== Homo sapiens Beta-1,3-galactosyltransferase 1 (B3GALT1) [Q9Y5Z6] ==

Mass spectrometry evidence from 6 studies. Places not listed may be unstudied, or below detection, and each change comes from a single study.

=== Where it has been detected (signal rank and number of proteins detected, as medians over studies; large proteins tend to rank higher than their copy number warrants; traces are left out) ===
- lens capsule  rank 100 of 680 (2 studies, 88 to 120)
- anterior lens capsule  rank 960 of 5500 (1 study)

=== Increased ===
- PC3 prostate cancer cells vs benign RWPE-1 cells, both in MEM, in human PC3 prostate cancer cells vs human RWPE-1 benign prostate epithelial cells: quantified only in PC3 (n=3)

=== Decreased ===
- day 1 vs day 0 of neuronal differentiation, in H9 human embryonic stem cells differentiating into induced neurons by NGN2 induction: 3.5-fold (n=2)
- day 2 vs day 0 of neuronal differentiation, in H9 human embryonic stem cells differentiating into induced neurons by NGN2 induction: 5.8-fold (n=2)
- day 4 vs day 0 of neuronal differentiation, in H9 human embryonic stem cells differentiating into induced neurons by NGN2 induction: 6-fold (n=2)
- day 6 vs day 0 of neuronal differentiation, in H9 human embryonic stem cells differentiating into induced neurons by NGN2 induction: 3.2-fold (n=2); this study has 3 more such comparisons
- day 7 of neuronal induction vs undifferentiated iPSCs, in human iPSC-derived cells carrying doxycycline-inducible NGN2, cultured feeder-free: 3.6-fold (n=3)